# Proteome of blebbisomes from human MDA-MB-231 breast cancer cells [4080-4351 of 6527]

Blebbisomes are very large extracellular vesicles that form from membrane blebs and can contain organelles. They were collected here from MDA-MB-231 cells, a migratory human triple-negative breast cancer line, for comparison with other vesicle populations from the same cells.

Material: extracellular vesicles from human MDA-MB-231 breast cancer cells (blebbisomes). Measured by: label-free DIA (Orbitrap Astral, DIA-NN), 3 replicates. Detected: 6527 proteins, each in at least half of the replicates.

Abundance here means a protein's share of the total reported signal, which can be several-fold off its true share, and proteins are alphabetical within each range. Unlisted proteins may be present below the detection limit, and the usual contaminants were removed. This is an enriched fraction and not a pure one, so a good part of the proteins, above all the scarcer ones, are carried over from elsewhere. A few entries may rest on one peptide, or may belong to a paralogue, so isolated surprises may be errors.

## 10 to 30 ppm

| gene | annotated in |
| --- | --- |
| AAGAB | cytoplasm and cytosol |
| AAK1 | cell membrane and membrane |
| ABCC10 | cell membrane and basolateral cell membrane |
| ABCG2 | cell membrane and apical cell membrane |
| ACADS | mitochondrion |
| ACAP2 | cell membrane and endosome membrane |
| ACOX3 | peroxisome |
| ACYP2 |  |
| ADCK5 | membrane |
| ADGRG1 | cell membrane and secreted |
| ADGRL2 | postsynaptic cell membrane |
| ALG10 | endoplasmic reticulum |
| ALG14 | endoplasmic reticulum |
| ALYREF | nucleus and cytoplasm |
| AMDHD2 |  |
| ANGEL2 |  |
| ANKMY2 | cell projection and cilium |
| ANKRD52 |  |
| ANKS1A | cytoplasm and cell projection |
| ANXA8L1 |  |
| AP1S2 | Golgi and cytoplasmic vesicle membrane |
| APPL2 | early endosome membrane and nucleus |
| ARHGAP32 | postsynaptic density and cell projection |
| ARHGAP42 |  |
| ARHGEF17 |  |
| ASAP3 | cytoplasm |
| ATG16L1 | cytoplasm and preautophagosomal structure membrane |
| ATP5IF1 | mitochondrion |
| AURKA | cytoplasm and cytoskeleton |
| B9D1 | cytoplasm and cytoskeleton |
| BCKDHB | mitochondrion |
| BID | cytoplasm and mitochondrion |
| BLOC1S1 | mitochondrion and cytoplasm |
| BLTP2 | cell membrane and endoplasmic reticulum |
| BOP1 | nucleus and nucleolus |
| BSCL2 | endoplasmic reticulum and lipid droplet |
| BTF3L4 |  |
| C11orf54 | nucleus and cytoplasm |
| CARNMT1 | cytoplasm and cytosol |
| CCNB2 |  |
| CD22 | cell membrane |
| CD302 | membrane and cell projection |
| CDK16 | cytoplasm and cytoplasmic vesicle |
| CDK5RAP1 | mitochondrion |
| CDK6 | cytoplasm and nucleus |
| CEMIP | nucleus and cytoplasm |
| CEP85 | cytoplasm and cytoskeleton |
| CHEK1 | nucleus and chromosome |
| CHPF | Golgi and cytoplasm |
| CLCN2 | cell membrane and basolateral cell membrane |
| CMTR1 | nucleus |
| CNNM2 | cell membrane |
| COG7 | Golgi |
| COMMD10 | cytoplasm and nucleus |
| COMMD9 | nucleus and cytoplasmic vesicle |
| COQ5 | mitochondrion |
| CPNE2 | cytoplasm and nucleus |
| CSTF1 | nucleus |
| CSTF3 | nucleus |
| CYP2S1 | endoplasmic reticulum and microsome membrane |
| DCTPP1 | mitochondrion and nucleus |
| DHTKD1 | mitochondrion |
| DNAJB14 | endoplasmic reticulum and nucleus |
| DTNBP1 | cytoplasm and cytoplasmic vesicle membrane |
| EBNA1BP2 | nucleus and nucleolus |
| EEFSEC | cytoplasm and nucleus |
| EHHADH | peroxisome |
| EIF4G3 |  |
| ELFN2 | membrane |
| ELP2 | cytoplasm and nucleus |
| ELP5 | nucleus and cytoplasm |
| EMG1 | nucleus and nucleolus |
| ENTPD6 | Golgi and secreted |
| EPHB3 | cell membrane and cell projection |
| EPS8 | cytoplasm and cell cortex |
| EXOC8 | cytoplasm and perinuclear region |
| EXOSC7 | nucleus and nucleolus |
| FAM234B | membrane and Golgi |
| FBXW11 | cytoplasm and nucleus |
| FHL3 | nucleus and cytoplasm |
| FKRP | Golgi and secreted |
| FMNL3 | cytoplasm and cell membrane |
| FNIP1 | lysosome and cytoplasm |
| FSTL1 | secreted |
| GALNT3 | Golgi |
| GPR68 | cell membrane |
| GSK3B | cytoplasm and nucleus |
| GTF2A2 | nucleus |
| GTF2I | cytoplasm and nucleus |
| GTPBP1 | cytoplasm |
| HDAC6 | cytoplasm and cytoskeleton |
| HEATR6 |  |
| HNMT | cytoplasm |
| HNRNPA0 | nucleus |
| HP1BP3 | nucleus and chromosome |
| HPSE | lysosome and secreted |
| IGBP1 | cytoplasm |
| IGF2BP3 | nucleus and cytoplasm |
| IKBKB | cytoplasm and nucleus |
| IKBKE | cytoplasm and nucleus |
| IL17RA | cell membrane and secreted |
| IMP3 | nucleus and nucleolus |
| INPP5K | endoplasmic reticulum and cytoplasm |
| IPO13 | cytoplasm and nucleus |
| IREB2 | cytoplasm |
| ITPRIP | cell membrane and nucleus |
| JOSD1 | cell membrane and cytoplasm |
| KANK4 | cytoplasm |
| KCTD10 | nucleus |
| KCTD9 |  |
| KIF13B | cytoplasm and cytoskeleton |
| KIF20B | nucleus and cytoplasm |
| KRIT1 | cytoplasm and cytoskeleton |
| LAMC2 | secreted and extracellular space |
| LANCL2 | nucleus and cytoplasm |
| LARP4 | cytoplasm and stress granule |
| LEPROT | Golgi and endosome membrane |
| LGALS7 | cytoplasm and nucleus |
| LIX1L |  |
| LPP | nucleus and cytoplasm |
| LRIG2 | cell membrane and cytoplasm |
| LRP1 | cell membrane and membrane |
| LRSAM1 | cytoplasm |
| LSM1 | cytoplasm and p-body |
| LTN1 | cytoplasm and cytosol |
| LUC7L3 | nucleus |
| LZTFL1 | cytoplasm |
| MACROH2A2 | nucleus and chromosome |
| MAEA | cytoplasm and nucleus |
| MBOAT2 | endoplasmic reticulum |
| METTL8 | mitochondrion |
| MGAT5 | Golgi and secreted |
| MICAL3 | cytoplasm and cell cortex |
| MRC2 | membrane |
| MRE11 | nucleus and chromosome |
| MRPS18C | mitochondrion |
| MTG2 | mitochondrion |
| MXRA7 | membrane |
| MYH1 | cytoplasm and myofibril |
| MYORG | nucleus and endoplasmic reticulum |
| NAA10 | cytoplasm and nucleus |
| NAA16 |  |
| NCK2 | cytoplasm and endoplasmic reticulum |
| NELFB | nucleus |
| NMT2 | cytoplasm and membrane |
| NOB1 | nucleus |
| NOC4L | nucleus and nucleolus |
| NUB1 | nucleus |
| NUDT1 | cytoplasm and cytosol |
| NUDT16L1 | nucleus |
| NUMA1 | nucleus and nucleoplasm |
| NUP37 | chromosome and centromere |
| OAF |  |
| ORC5 | nucleus and chromosome |
| OTULIN | cytoplasm |
| OXNAD1 |  |
| PANK2 | mitochondrion and nucleus |
| PCCA | mitochondrion |
| PCDHB11 | cell membrane |
| PCNX1 | membrane |
| PCNX3 | membrane |
| PCYT1A | cytoplasm and cytosol |
| PDCL | cell projection and cilium |
| PDK3 | mitochondrion |
| PDZD11 | secreted and cytoplasm |
| PELP1 | nucleus and nucleolus |
| PLEKHF2 | early endosome membrane and endoplasmic reticulum |
| PML | nucleus and nucleoplasm |
| POLR1B | nucleus and nucleolus |
| PON2 | membrane |
| PPIH | nucleus and cytoplasm |
| PPP1R18 | cytoplasm and cytoskeleton |
| PPP2CB | cytoplasm and nucleus |
| PPP2R5A | cytoplasm and nucleus |
| PRELID1 | mitochondrion |
| PREPL | cytoplasm and cytosol |
| PRKRA | cytoplasm and perinuclear region |
| PRPF3 | nucleus |
| PTGFRN | endoplasmic reticulum and Golgi |
| PXDN | secreted and extracellular space |
| PXMP4 | peroxisome |
| QRSL1 | mitochondrion |
| RAB1A | Golgi and endoplasmic reticulum |
| RAF1 | cytoplasm and cell membrane |
| RALGAPA1 | cytoplasm and nucleus |
| RANBP2 | nucleus and nuclear pore complex |
| RASA2 | cytoplasm and perinuclear region |
| RBM14 | nucleus and nucleolus |
| RBM8A | nucleus and cytoplasm |
| RBX1 | cytoplasm and nucleus |
| REPS1 | membrane and clathrin-coated pit |
| RFC3 | nucleus |
| RGS20 | membrane and nucleus |
| RHOD | cell membrane and early endosome |
| RHOT1 | mitochondrion |
| RNF19A | membrane and cytoplasm |
| RNFT2 | membrane |
| RPS6KA1 | nucleus and cytoplasm |
| RPS6KA4 | nucleus |
| RTKN |  |
| RTL8C |  |
| SAR1B | endoplasmic reticulum and Golgi |
| SBF1 | cytoplasm and perinuclear region |
| SCAP | endoplasmic reticulum and Golgi |
| SDSL |  |
| SEC61A2 | endoplasmic reticulum |
| SEMA3C | secreted |
| SERPINB8 | cytoplasm |
| SIPA1L3 | apical cell membrane |
| SIRPA | membrane |
| SIRT2 | nucleus and cytoplasm |
| SIRT5 | mitochondrion and cytoplasm |
| SLC1A3 | cell membrane |
| SLC35A1 | Golgi |
| SLC35A3 | Golgi |
| SLC39A11 | cell membrane and nucleus |
| SNX11 | cell membrane and endosome |
| SNX27 | early endosome membrane and cytoplasm |
| SPAST | membrane and endoplasmic reticulum |
| SPECC1 | nucleus and membrane |
| SPRYD3 |  |
| ST3GAL2 | Golgi and secreted |
| STAG1 | nucleus and chromosome |
| STK25 | cytoplasm and Golgi |
| STRN | cytoplasm and membrane |
| STRN3 | cytoplasm and membrane |
| STX10 | Golgi |
| STX16 | Golgi and cytoplasm |
| SYMPK | cytoplasm and cytoskeleton |
| TBC1D23 | Golgi and cytoplasmic vesicle |
| TCTN2 | membrane and cytoplasm |
| TEX30 |  |
| TFCP2 | nucleus |
| TGFB1 | secreted and extracellular space |
| THOC3 | nucleus |
| THUMPD3 | cytoplasm |
| TLCD1 | cell membrane |
| TLR3 | endoplasmic reticulum and endosome membrane |
| TMC6 | endoplasmic reticulum and Golgi |
| TMEM115 | Golgi |
| TMEM231 | cell projection and cilium membrane |
| TMEM254 | membrane |
| TMEM259 | endoplasmic reticulum |
| TMEM9 | lysosome and late endosome membrane |
| TMSB4X | cytoplasm and cytoskeleton |
| TNFRSF10D | membrane |
| TNKS1BP1 | nucleus and cytoplasm |
| TOM1 | cytoplasm and endosome membrane |
| TPCN1 | lysosome and endosome membrane |
| TRMU | mitochondrion |
| TRPC4AP | cytoplasm and perinuclear region |
| TRPM7 | cell membrane and cytoplasmic vesicle membrane |
| TRUB1 | nucleus and cytoplasm |
| TTC7B | cytoplasm and cytosol |
| TYSND1 | peroxisome |
| UBA7 | cytoplasm and nucleus |
| UBE2R2 |  |
| UBE3A | cytoplasm and nucleus |
| UBL4A | cytoplasm and cytosol |
| UBR1 | cytoplasm and cytosol |
| UPF2 | cytoplasm and perinuclear region |
| URGCP | cytoplasm and nucleus |
| USP39 | nucleus |
| VIPR1 | cell membrane |
| VPS26B | cytoplasm and membrane |
| WDHD1 | nucleus and nucleoplasm |
| WDR12 | nucleus and nucleolus |
| WDR35 | cytoplasm and cytoskeleton |
| XRCC4 | nucleus and chromosome |
| ZC3HAV1L |  |
| ZDHHC12 | Golgi and endoplasmic reticulum |
| ZFAND1 | cytoplasm and stress granule |